== Mus musculus Cyp2j9 Cytochrome P450 CYP2J9 ==

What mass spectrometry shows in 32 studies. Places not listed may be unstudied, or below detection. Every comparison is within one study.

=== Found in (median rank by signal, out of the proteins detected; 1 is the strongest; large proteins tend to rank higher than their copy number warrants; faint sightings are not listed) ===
- astrocytes  no. 1500 of 6200 (1 study)
- thalamus  no. 3600 of 8800 (1 study)
- forebrain  no. 3500 of 7600 (1 study)
- cerebral cortex  no. 3500 of 7200 (3 studies, 2900 to 3700)
- hypothalamus  no. 3400 of 6300 (3 studies, 3200 to 3800)
- brain endothelial cells  no. 3500 of 6400 (2 studies, 2900 to 4100)
- brain  no. 3900 of 7400 (7 studies, 2800 to 5200)
- cerebellum  no. 3700 of 6500 (2 studies, 3200 to 4300)
- dentate gyrus  no. 3200 of 4700 (1 study)
- spinal cord stem cell cultures  no. 3400 of 4900 (1 study)
- hippocampal neurons  no. 4700 of 8000 (1 study)
- hippocampus  no. 4500 of 7000 (8 studies, middle half 4100 to 5000)
- cortex  no. 4400 of 6700 (1 study)
- kidney  no. 5900 of 11000 (1 study)
- striatum  no. 5300 of 7800 (1 study)

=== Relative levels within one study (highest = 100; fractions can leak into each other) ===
- brain 100, liver 68, kidney 57

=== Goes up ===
- 4 weeks vs 1 week of age [brain of C57BL/6J mice]: 2.4-fold (n=9)
- Coasy ASO vs control ASO, both on CDAHFD [liver of mice]: 2.5-fold (n=6)
- HCC recurrence vs no recurrence [distant normal liver tissue of mice with hepatocellular carcinoma]: 4.1-fold (n=7)

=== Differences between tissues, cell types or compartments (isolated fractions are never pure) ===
- kidney vs brain [Mus musculus]: 1.8-fold lower (n=2)
- liver vs brain [Mus musculus]: 1.5-fold lower (n=2)